Title: TG 20:1_34:0

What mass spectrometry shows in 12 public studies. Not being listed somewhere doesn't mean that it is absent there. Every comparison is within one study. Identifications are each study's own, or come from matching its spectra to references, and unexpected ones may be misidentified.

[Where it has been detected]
blood plasma (Homo sapiens): 4 studies
blood serum (Homo sapiens): 1 study
umbilical cord blood plasma (Homo sapiens): 1 study
MCF-7 cells (Homo sapiens): 1 study
T-47D cells (Homo sapiens): 1 study
A549 cells (Homo sapiens): 1 study
bone marrow-derived macrophages (Mus musculus): 1 study
blood plasma (Mus musculus): 1 study
liver (Mus musculus): 1 study
white adipose tissue (Myotis lucifugus): 1 study

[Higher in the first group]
long-chain triglyceride ketogenic diet vs control diet — plasma of mice bearing A375 human melanoma xenografts — 2.3× (n=11)
LCT-MCT ketogenic diet vs control diet — plasma of mice bearing A375 human melanoma xenografts — 1.9× (n=10)
long-chain triglyceride ketogenic diet vs control diet — plasma of mice bearing WM3000 human melanoma xenografts — 2.5× (n=12)
LCT-MCT ketogenic diet vs control diet — plasma of mice bearing WM3000 human melanoma xenografts — 2.3× (n=12)
acetylated LDL preload vs untreated — bone marrow-derived macrophages from male C57BL/6J mice — 4.3× (n=4)
TLR2 ligand (48 h) vs untreated — bone marrow-derived macrophages from male C57BL/6J mice — 2.1× (n=4)
TLR3 ligand (48 h) vs untreated — bone marrow-derived macrophages from male C57BL/6J mice — 18× (n=4)
TLR4 ligand (48 h) vs untreated — bone marrow-derived macrophages from male C57BL/6J mice — 28× (n=4); this study has 3 more such comparisons
TLR3 ligand (24 h) vs untreated — bone marrow-derived macrophages differentiated in culture from C57BL/6J mice — 2.4× (n=4)
TLR4 ligand (24 h) vs untreated — bone marrow-derived macrophages differentiated in culture from C57BL/6J mice — 3× (n=4)
TLR2 ligand (48 h) vs untreated — bone marrow-derived macrophages differentiated in culture from C57BL/6J mice — 2.3× (n=4)
TLR3 ligand (48 h) vs untreated — bone marrow-derived macrophages differentiated in culture from C57BL/6J mice — 8.9× (n=4); this study has 3 more such comparisons
TLR2 ligand (48 h) vs untreated, wild type — bone marrow-derived macrophages from C57BL/6J mice — 2.8× (n=4)
TLR3 ligand (48 h) vs untreated, wild type — bone marrow-derived macrophages from C57BL/6J mice — 7.8× (n=3)
TLR4 ligand (48 h) vs untreated, wild type — bone marrow-derived macrophages from C57BL/6J mice — 11× (n=4)
TLR2 ligand (48 h) vs untreated, TRIF knockout — bone marrow-derived macrophages from C57BL/6J mice — 2.7× (n=4); this study has 2 more such comparisons
TLR2 ligand (48 h) vs untreated — bone marrow-derived macrophages from C57BL/6J mice — 2.9× (n=4)
TLR3 ligand (48 h) vs untreated — bone marrow-derived macrophages from C57BL/6J mice — 20× (n=4)
TLR4 ligand (48 h) vs untreated — bone marrow-derived macrophages from C57BL/6J mice — 15× (n=4)
TLR7 ligand (48 h) vs untreated — bone marrow-derived macrophages from C57BL/6J mice — 8.7× (n=4); this study has 2 more such comparisons
interferon-gamma vs untreated — bone marrow-derived macrophages from C57BL/6J mice, wild-type — 1.5× (n=4)
TLR3 ligand vs untreated — bone marrow-derived macrophages from C57BL/6J mice, wild-type — 7.6× (n=4)
TLR4 ligand vs untreated — bone marrow-derived macrophages from C57BL/6J mice, wild-type — 5.6× (n=4)
TLR4 ligand plus interferon-gamma vs untreated — bone marrow-derived macrophages from C57BL/6J mice, wild-type — 4.9× (n=4); this study has 3 more such comparisons
chronic 10% CCl4 vs olive oil control — liver of adult male mice — 2.5× (n=6)
palbociclib (200 nM, 7 days) vs DMSO — human MCF-7 breast cancer cells — 2.3× (n=4)
giredestrant plus palbociclib (7 days) vs DMSO — human MCF-7 breast cancer cells — 3.5× (n=4)

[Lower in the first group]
doxycycline vs no doxycycline, luciferase construct — human A549 lung cancer cells with doxycycline-inducible NRF2 shRNA and rescue construct — 1.6× (n=4)
giredestrant (1 nM, 7 days) vs DMSO — human T-47D breast cancer cells — 1.9× (n=4)
giredestrant plus palbociclib (7 days) vs DMSO — human T-47D breast cancer cells — 3.4× (n=4)